== Protein content of human Hs578T breast cancer cells treated with control siRNA [1-339 of 5777] ==

Hs578T is a triple-negative human breast carcinoma cell line with a mesenchymal, fibroblast-like character. These cells received a non-targeting control siRNA as the reference for a CD44 knockdown experiment and were lysed whole for isobaric-tag proteomics.

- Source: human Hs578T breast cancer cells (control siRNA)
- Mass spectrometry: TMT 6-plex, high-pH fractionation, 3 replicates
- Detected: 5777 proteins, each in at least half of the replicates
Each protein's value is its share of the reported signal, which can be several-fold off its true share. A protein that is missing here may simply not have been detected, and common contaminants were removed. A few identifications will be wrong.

gene	accession	name	share (ppm)
VIM	P08670	Vimentin	24000
MYH9	P35579	Myosin-9	16000
AHNAK	Q09666	Neuroblast differentiation-associated protein AHNAK	15000
PLEC	Q15149	Plectin	14000
ACTB	P60709	Actin, cytoplasmic 1	9300
ANXA2	P07355	Annexin A2	6700
FLNA	P21333	Filamin-A	6100
ACTN4	O43707	Alpha-actinin-4	5400
COL6A3	P12111	Collagen alpha-3(VI) chain	5000
FN1	P02751	Fibronectin	5000
HSP90B1	P14625	Endoplasmin	5000
HSPA5	P11021	Endoplasmic reticulum chaperone BiP	5000
ENO1	P06733	Alpha-enolase	4900
PRKDC	P78527	DNA-dependent protein kinase catalytic subunit	4700
LMNA	P02545	Prelamin-A/C	4600
PKM	P14618	Pyruvate kinase PKM	4500
HSP90AB1	P08238	Heat shock protein HSP 90-beta	3900
H2BC12	O60814	Histone H2B type 1-K	3900
MYOF	Q9NZM1	Myoferlin	3700
HSPD1	P10809	60 kDa heat shock protein, mitochondrial	3600
DYNC1H1	Q14204	Cytoplasmic dynein 1 heavy chain 1	3600
NCL	P19338	Nucleolin	3600
SPTAN1	Q13813	Spectrin alpha chain, non-erythrocytic 1	3600
TUBB	P07437	Tubulin beta chain	3500
HSPA8	P11142	Heat shock cognate 71 kDa protein	3200
P4HB	P07237	Protein disulfide-isomerase	3100
HSPA9	P38646	Stress-70 protein, mitochondrial	3100
SPTBN1	Q01082	Spectrin beta chain, non-erythrocytic 1	3100
CKAP4	Q07065	Cytoskeleton-associated protein 4	3100
SERPINH1	P50454	Serpin H1	3000
CANX	P27824	Calnexin	2900
TUBA1C	F5H5D3	Tubulin alpha-1C chain	2800
RRBP1	Q9P2E9	Ribosome-binding protein 1	2800
CALR	P27797	Calreticulin	2800
LGALS1	P09382	Galectin-1	2700
EEF2	P13639	Elongation factor 2	2600
TLN1	Q9Y490	Talin-1	2600
CLTC	A0A087WVQ6	Clathrin heavy chain 1	2600
H4C1	P62805	Histone H4	2600
ACTN1	P12814	Alpha-actinin-1	2500
ACTA2	P62736	Actin, aortic smooth muscle	2400
ATP5F1A	P25705	ATP synthase F(1) complex subunit alpha, mitochondrial	2300
GAPDH	P04406	Glyceraldehyde-3-phosphate dehydrogenase	2200
H3-3A	P84243	Histone H3.3	2200
PDIA3	P30101	Protein disulfide-isomerase A3	2200
HNRNPA2B1	P22626	Heterogeneous nuclear ribonucleoproteins A2/B1	2100
PDIA4	P13667	Protein disulfide-isomerase A4	2000
ANXA6	P08133	Annexin A6	2000
VCL	P18206	Vinculin	2000
YWHAZ	P63104	14-3-3 protein zeta/delta	1900
HNRNPU	Q00839	Heterogeneous nuclear ribonucleoprotein U	1900
ATP1A1	P05023	Sodium/potassium-transporting ATPase subunit alpha-1	1900
FLNC	Q14315	Filamin-C	1800
IQGAP1	P46940	Ras GTPase-activating-like protein IQGAP1	1800
H1-4	P10412	Histone H1.4	1800
RPS27A	P62979	Ubiquitin-ribosomal protein eS31 fusion protein	1800
HNRNPC	P07910	Heterogeneous nuclear ribonucleoproteins C1/C2	1800
HYOU1	Q9Y4L1	Hypoxia up-regulated protein 1	1700
MAP1B	P46821	Microtubule-associated protein 1B	1700
MSN	P26038	Moesin	1700
COL1A1	P02452	Collagen alpha-1(I) chain	1700
CALD1	Q05682	Caldesmon	1700
HNRNPM	P52272	Heterogeneous nuclear ribonucleoprotein M	1700
EEF1A1	P68104	Elongation factor 1-alpha 1	1700
RPN1	P04843	Dolichyl-diphosphooligosaccharide--protein glycosyltransferase subunit 1	1700
SND1	Q7KZF4	Staphylococcal nuclease domain-containing protein 1	1700
VCP	P55072	Transitional endoplasmic reticulum ATPase	1600
ATP2A2	P16615	Sarcoplasmic/endoplasmic reticulum calcium ATPase 2	1600
ATP5F1B	P06576	ATP synthase F(1) complex subunit beta, mitochondrial	1600
LMNB2	J9JID7	Lamin B2, isoform CRA_a	1600
LRPPRC	P42704	Leucine-rich PPR motif-containing protein, mitochondrial	1600
YWHAE	P62258	14-3-3 protein epsilon	1600
KTN1	Q86UP2	Kinectin	1500
TPR	P12270	Nucleoprotein TPR	1500
ASPH	Q12797	Aspartyl/asparaginyl beta-hydroxylase	1500
MYH10	P35580	Myosin-10	1500
CFL1	E9PK25	Cofilin-1	1500
HNRNPK	P61978	Heterogeneous nuclear ribonucleoprotein K	1500
NPM1	P06748	Nucleophosmin	1500
ANXA1	P04083	Annexin A1	1500
HADHA	P40939	Trifunctional enzyme subunit alpha, mitochondrial	1400
VDAC1	P21796	Non-selective voltage-gated ion channel VDAC1	1400
TAGLN	Q01995	Transgelin	1400
ILF3	Q12906	Interleukin enhancer-binding factor 3	1400
MYO1C	O00159	Unconventional myosin-Ic	1400
ACADVL	P49748	Very long-chain specific acyl-CoA dehydrogenase, mitochondrial	1400
RPS3	P23396	Small ribosomal subunit protein uS3	1400
SFPQ	P23246	Splicing factor, proline- and glutamine-rich	1400
SLC3A2	P08195	Amino acid transporter heavy chain SLC3A2	1400
PGK1	P00558	Phosphoglycerate kinase 1	1300
HSPA1A	P08107	Heat shock 70 kDa protein 1A/1B	1300
NONO	Q15233	Non-POU domain-containing octamer-binding protein	1300
CAVIN1	Q6NZI2	Caveolae-associated protein 1	1300
PPIB	P23284	Peptidyl-prolyl cis-trans isomerase B	1300
ANXA5	P08758	Annexin A5	1300
EIF4A1	P60842	Eukaryotic initiation factor 4A-I	1300
XRCC6	P12956	X-ray repair cross-complementing protein 6	1300
SYNCRIP	O60506	Heterogeneous nuclear ribonucleoprotein Q	1300
NUMA1	Q14980	Nuclear mitotic apparatus protein 1	1300
IMMT	Q16891	MICOS complex subunit MIC60	1300
ITGB1	P05556	Integrin beta-1	1300
TPM1	Q6ZN40	Tropomyosin 1 (Alpha), isoform CRA_f	1300
DHX9	Q08211	ATP-dependent RNA helicase A	1300
CCT8	P50990	T-complex protein 1 subunit theta	1300
MYL12A	J3QRS3	Myosin regulatory light chain 12A	1200
LMNB1	P20700	Lamin-B1	1200
CTNNA1	P35221	Catenin alpha-1	1200
CYB5R3	P00387	NADH-cytochrome b5 reductase 3	1200
HSP90AA1	P07900	Heat shock protein HSP 90-alpha	1200
GANAB	Q14697	Neutral alpha-glucosidase AB	1200
COL1A2	P08123	Collagen alpha-2(I) chain	1200
TKT	P29401	Transketolase	1200
STIP1	P31948	Stress-induced-phosphoprotein 1	1200
PPIA	P62937	Peptidyl-prolyl cis-trans isomerase A	1200
TFRC	P02786	Transferrin receptor protein 1	1200
CALU	O43852	Calumenin	1200
LDHA	P00338	L-lactate dehydrogenase A chain	1200
CAP1	Q01518	Adenylyl cyclase-associated protein 1	1200
RPL4	P36578	Large ribosomal subunit protein uL4	1200
MDH2	P40926	Malate dehydrogenase, mitochondrial	1100
ALDOA	P04075	Fructose-bisphosphate aldolase A	1100
XRCC5	P13010	X-ray repair cross-complementing protein 5	1100
EPRS1	P07814	Bifunctional glutamate/proline--tRNA ligase	1100
CSPG4	Q6UVK1	Chondroitin sulfate proteoglycan 4	1100
DDX5	J3KTA4	Probable ATP-dependent RNA helicase DDX5	1100
MATR3	A8MXP9	Matrin-3	1100
PRKCSH	K7ELL7	Glucosidase 2 subunit beta	1100
PRDX1	Q06830	Peroxiredoxin-1	1100
SLC25A5	P05141	ADP/ATP translocase 2	1100
GOLGB1	Q14789	Golgin subfamily B member 1	1100
PABPC1	P11940	Polyadenylate-binding protein 1	1100
DPYSL2	Q16555	Dihydropyrimidinase-related protein 2	1100
LRP1	Q07954	Prolow-density lipoprotein receptor-related protein 1	1100
RAB1A	P62820	Ras-related protein Rab-1A	1100
RPS3A	P61247	Small ribosomal subunit protein eS1	1100
MVP	Q14764	Major vault protein	1100
HDLBP	Q00341	Vigilin	1100
ANPEP	P15144	Aminopeptidase N	1100
PARP1	P09874	Poly [ADP-ribose] polymerase 1	1100
PRPF8	Q6P2Q9	Pre-mRNA-processing-splicing factor 8	1100
HNRNPH1	G8JLB6	Heterogeneous nuclear ribonucleoprotein H	1000
RPS8	P62241	Small ribosomal subunit protein eS8	1000
BCAP31	P51572	B-cell receptor-associated protein 31	1000
ACO2	A2A274	Aconitate hydratase, mitochondrial	1000
PDIA6	Q15084	Protein disulfide-isomerase A6	1000
ITPR3	Q14573	Inositol 1,4,5-trisphosphate-gated calcium channel ITPR3	1000
NARS1	O43776	Asparagine--tRNA ligase, cytoplasmic	1000
DDX21	Q9NR30	Nucleolar RNA helicase 2	990
PHGDH	O43175	D-3-phosphoglycerate dehydrogenase	990
CCT5	P48643	T-complex protein 1 subunit epsilon	990
MACF1	H3BQK9	Microtubule-actin cross-linking factor 1, isoforms 1/2/3/5	990
LMO7	E9PMS6	LIM domain only protein 7	990
RPS4X	P62701	Small ribosomal subunit protein eS4, X isoform	990
P4HA1	P13674	Prolyl 4-hydroxylase subunit alpha-1	980
TXNDC5	Q8NBS9	Thioredoxin domain-containing protein 5	980
TOMM70	O94826	Mitochondrial import receptor subunit TOM70	980
CALM2	E7EMB3	Calmodulin	980
RPL3	P39023	Large ribosomal subunit protein uL3	980
SNRNP200	O75643	U5 small nuclear ribonucleoprotein 200 kDa helicase	980
NOP56	O00567	Nucleolar protein 56	970
HADHB	P55084	Trifunctional enzyme subunit beta, mitochondrial	970
ACLY	P53396	ATP-citrate synthase	970
TOP2B	Q02880	DNA topoisomerase 2-beta	970
RPL5	P46777	Large ribosomal subunit protein uL18	950
HNRNPR	O43390	Heterogeneous nuclear ribonucleoprotein R	950
HNRNPUL2	Q1KMD3	Heterogeneous nuclear ribonucleoprotein U-like protein 2	950
RTN4	Q9NQC3	Reticulon-4	940
EIF5A	I3L504	Eukaryotic translation initiation factor 5A-1	940
GLUD1	P00367	Glutamate dehydrogenase 1, mitochondrial	940
HNRNPA1	P09651	Heterogeneous nuclear ribonucleoprotein A1	940
TPI1	P60174	Triosephosphate isomerase	940
TOP1	P11387	DNA topoisomerase 1	940
HK1	P19367	Hexokinase-1	940
CAV1	Q03135	Caveolin-1	930
RPL10A	P62906	Large ribosomal subunit protein uL1	920
DDX17	Q92841	Probable ATP-dependent RNA helicase DDX17	920
ALDH1L2	Q3SY69	Mitochondrial 10-formyltetrahydrofolate dehydrogenase	910
EIF4G1	Q04637	Eukaryotic translation initiation factor 4 gamma 1	900
YARS1	P54577	Tyrosine--tRNA ligase, cytoplasmic	900
RAB7A	P51149	Ras-related protein Rab-7a	900
LRRC59	Q96AG4	Leucine-rich repeat-containing protein 59	900
DDX39A	O00148	ATP-dependent RNA helicase DDX39A	890
ATL3	Q6DD88	Atlastin-3	890
FLNB	O75369	Filamin-B	890
LAMB1	G3XAI2	Laminin subunit beta-1	880
EIF3A	Q14152	Eukaryotic translation initiation factor 3 subunit A	880
IKBIP	Q70UQ0	Inhibitor of nuclear factor kappa-B kinase-interacting protein	880
SCP2	P22307	Sterol carrier protein 2	880
PA2G4	Q9UQ80	Proliferation-associated protein 2G4	880
RPS19	P39019	Small ribosomal subunit protein eS19	870
RPS9	P46781	Small ribosomal subunit protein uS4	870
CCT2	P78371	T-complex protein 1 subunit beta	870
RPS6	P62753	Small ribosomal subunit protein eS6	860
UBA1	P22314	Ubiquitin-like modifier-activating enzyme 1	860
AP2A1	O95782	AP-2 complex subunit alpha-1	860
FASN	P49327	Fatty acid synthase	860
COPA	P53621	Coatomer subunit alpha	860
LONP1	P36776	Lon protease homolog, mitochondrial	850
LMAN1	P49257	Protein ERGIC-53	850
HLA-A	P04439	HLA class I histocompatibility antigen, A alpha chain	850
VDAC2	P45880	Non-selective voltage-gated ion channel VDAC2	850
NEXN	Q0ZGT2	Nexilin	850
PFKP	Q01813	ATP-dependent 6-phosphofructokinase, platelet type	850
FKBP10	Q96AY3	Peptidyl-prolyl cis-trans isomerase FKBP10	840
MAP4	E7EVA0	Microtubule-associated protein	840
SRSF1	J3KTL2	Serine/arginine-rich-splicing factor 1	840
ACAT1	P24752	Acetyl-CoA acetyltransferase, mitochondrial	840
PLS3	P13797	Plastin-3	840
HSPA4	P34932	Heat shock 70 kDa protein 4	840
ESYT1	Q9BSJ8	Extended synaptotagmin-1	840
RPLP0	P05388	Large ribosomal subunit protein uL10	840
HSD17B4	P51659	Peroxisomal multifunctional enzyme type 2	840
ST13	P50502	Hsc70-interacting protein	840
RPS2	P15880	Small ribosomal subunit protein uS5	830
GNAI2	P04899	Guanine nucleotide-binding protein G(i) subunit alpha-2	830
TUFM	P49411	Elongation factor Tu, mitochondrial	820
SMC1A	Q14683	Structural maintenance of chromosomes protein 1A	820
HSPE1	P61604	10 kDa heat shock protein, mitochondrial	820
TARS1	P26639	Threonine--tRNA ligase 1, cytoplasmic	810
PDCD6IP	Q8WUM4	Programmed cell death 6-interacting protein	810
ACAA2	P42765	3-ketoacyl-CoA thiolase, mitochondrial	800
PLOD1	Q02809	Procollagen-lysine,2-oxoglutarate 5-dioxygenase 1	800
H2AC4	P04908	Histone H2A type 1-B/E	800
SHMT2	P34897	Serine hydroxymethyltransferase, mitochondrial	800
NSF	P46459	Vesicle-fusing ATPase	790
MTDH	Q86UE4	Protein LYRIC	790
LIMA1	Q9UHB6	LIM domain and actin-binding protein 1	790
HSPB1	P04792	Heat shock protein beta-1	790
DEK	P35659	Protein DEK	780
TAGLN2	P37802	Transgelin-2	780
PFN1	P07737	Profilin-1	780
DST	Q03001	Dystonin	780
ALCAM	Q13740	CD166 antigen	780
DPYSL3	Q14195	Dihydropyrimidinase-related protein 3	770
IARS1	P41252	Isoleucine--tRNA ligase, cytoplasmic	770
NOMO2	Q5JPE7	BOS complex subunit NOMO2	770
TPM4	P67936	Tropomyosin alpha-4 chain	760
NNT	Q13423	NAD(P) transhydrogenase, mitochondrial	760
LAMC1	P11047	Laminin subunit gamma-1	760
RPL6	Q02878	Large ribosomal subunit protein eL6	760
WDR1	O75083	WD repeat-containing protein 1	760
HNRNPA3	P51991	Heterogeneous nuclear ribonucleoprotein A3	750
RCN1	Q15293	Reticulocalbin-1	750
ATP2B4	P23634	Plasma membrane calcium-transporting ATPase 4	750
VAT1	Q99536	Synaptic vesicle membrane protein VAT-1 homolog	750
CCT6A	P40227	T-complex protein 1 subunit zeta	750
DNAJC13	O75165	DnaJ homolog subfamily C member 13	740
GLS	O94925	Glutaminase kidney isoform, mitochondrial	740
TUBA1A	Q71U36	Tubulin alpha-1A chain	740
AP2B1	P63010	AP-2 complex subunit beta	740
P4HA2	O15460	Prolyl 4-hydroxylase subunit alpha-2	740
RARS1	P54136	Arginine--tRNA ligase, cytoplasmic	740
RBMXL1	Q96E39	RNA binding motif protein, X-linked-like-1	730
ATAD3A	Q9NVI7	ATPase family AAA domain-containing protein 3A	730
RPL7	P18124	Large ribosomal subunit protein uL30	730
SUN2	Q9UH99	SUN domain-containing protein 2	730
SMC3	Q9UQE7	Structural maintenance of chromosomes protein 3	730
RPN2	P04844	Dolichyl-diphosphooligosaccharide--protein glycosyltransferase subunit 2	720
SUPT16H	Q9Y5B9	FACT complex subunit SPT16	720
RANBP2	P49792	E3 SUMO-protein ligase RanBP2	720
DDX1	Q92499	ATP-dependent RNA helicase DDX1	710
KPNB1	Q14974	Importin subunit beta-1	710
RPLP2	P05387	Large ribosomal subunit protein P2	710
VAPA	Q9P0L0	Vesicle-associated membrane protein-associated protein A	710
POSTN	Q15063	Periostin	710
RPL23A	P62750	Large ribosomal subunit protein uL23	700
RACK1	P63244	Small ribosomal subunit protein RACK1	700
COL6A1	P12109	Collagen alpha-1(VI) chain	700
TIMM44	O43615	Mitochondrial import inner membrane translocase subunit TIM44	700
S100A10	P60903	Protein S100-A10	700
LDHB	P07195	L-lactate dehydrogenase B chain	700
WARS1	P23381	Tryptophan--tRNA ligase, cytoplasmic	690
MTHFD1	F5H2F4	C-1-tetrahydrofolate synthase, cytoplasmic	690
VARS1	P26640	Valine--tRNA ligase	690
CCT3	P49368	T-complex protein 1 subunit gamma	690
RPL7A	P62424	Large ribosomal subunit protein eL8	690
UGGT1	Q9NYU2	UDP-glucose:glycoprotein glucosyltransferase 1	680
KIF5B	P33176	Kinesin-1 heavy chain	680
PYGB	P11216	Glycogen phosphorylase, brain form	680
RTCB	Q9Y3I0	RNA-splicing ligase RtcB homolog	680
COL6A2	P12110	Collagen alpha-2(VI) chain	680
COLGALT1	Q8NBJ5	Procollagen galactosyltransferase 1	680
HNRNPL	P14866	Heterogeneous nuclear ribonucleoprotein L	680
MYO1B	O43795	Unconventional myosin-Ib	680
CTSD	P07339	Cathepsin D	670
COMT	P21964	Catechol O-methyltransferase	670
RUVBL2	Q9Y230	RuvB-like 2	670
AARS1	P49588	Alanine--tRNA ligase, cytoplasmic	660
FBL	P22087	rRNA 2'-O-methyltransferase fibrillarin	660
STT3A	P46977	Dolichyl-diphosphooligosaccharide--protein glycosyltransferase subunit STT3A	660
PSIP1	O75475	PC4 and SFRS1-interacting protein	660
TUBB4B	P68371	Tubulin beta-4B chain	660
HNRNPH3	P31942	Heterogeneous nuclear ribonucleoprotein H3	660
SAFB	Q15424	Scaffold attachment factor B1	660
MYL6	B7Z6Z4	Myosin light polypeptide 6	650
NOP58	Q9Y2X3	Nucleolar protein 58	650
MARCKS	P29966	Myristoylated alanine-rich C-kinase substrate	650
ERP29	P30040	Endoplasmic reticulum resident protein 29	650
BASP1	P80723	Brain acid soluble protein 1	650
P3H1	Q32P28	Prolyl 3-hydroxylase 1	650
CRTAP	O75718	Cartilage-associated protein	650
PHB2	Q99623	Prohibitin-2	650
KHSRP	Q92945	Far upstream element-binding protein 2	640
UGDH	O60701	UDP-glucose 6-dehydrogenase	640
DDOST	P39656	Dolichyl-diphosphooligosaccharide--protein glycosyltransferase 48 kDa subunit	640
HNRNPDL	O14979	Heterogeneous nuclear ribonucleoprotein D-like	640
CCT4	P50991	T-complex protein 1 subunit delta	640
SF3B2	Q13435	Splicing factor 3B subunit 2	640
HNRNPD	Q14103	Heterogeneous nuclear ribonucleoprotein D0	640
RPL13	P26373	Large ribosomal subunit protein eL13	630
DDX3X	O00571	ATP-dependent RNA helicase DDX3X	630
HP1BP3	Q5SSJ5	Heterochromatin protein 1-binding protein 3	630
STAT1	P42224	Signal transducer and activator of transcription 1-alpha/beta	630
HSD17B12	Q53GQ0	Very-long-chain 3-oxoacyl-CoA reductase	630
GARS1	P41250	Glycine--tRNA ligase	630
ERLIN2	O94905	Erlin-2	620
EEF1G	P26641	Elongation factor 1-gamma	620
APMAP	Q9HDC9	Adipocyte plasma membrane-associated protein	620
OPA1	O60313	Dynamin-like GTPase OPA1, mitochondrial	620
YBX1	P67809	Y-box-binding protein 1	620
EEA1	Q15075	Early endosome antigen 1	620
TOMM40	O96008	Mitochondrial import receptor subunit TOM40 homolog	620
RSL1D1	O76021	Ribosomal L1 domain-containing protein 1	610
RPL10	P27635	Large ribosomal subunit protein uL16	610
HMGB1	P09429	High mobility group protein B1	610
EPB41L2	O43491	Band 4.1-like protein 2	610
ITGAV	P06756	Integrin alpha-V	610
PLOD2	O00469	Procollagen-lysine,2-oxoglutarate 5-dioxygenase 2	610
LARS1	Q9P2J5	Leucine--tRNA ligase, cytoplasmic	610
RPS18	P62269	Small ribosomal subunit protein uS13	600
PITRM1	Q5JRX3	Presequence protease, mitochondrial	600
DHX15	O43143	ATP-dependent RNA helicase DHX15	600
DARS1	P14868	Aspartate--tRNA ligase, cytoplasmic	600
PLIN3	O60664	Perilipin-3	600
UTRN	P46939	Utrophin	590
YWHAH	Q04917	14-3-3 protein eta	590
CTNNB1	P35222	Catenin beta-1	590
FNDC3B	Q53EP0	Fibronectin type III domain-containing protein 3B	580
ACTR3	P61158	Actin-related protein 3	580

Vimentin leads the list, and collagen VI, fibronectin, serpin H1 and smooth-muscle actin rank high. This matches the mesenchymal phenotype of the line, and no keratins appear among the most abundant proteins.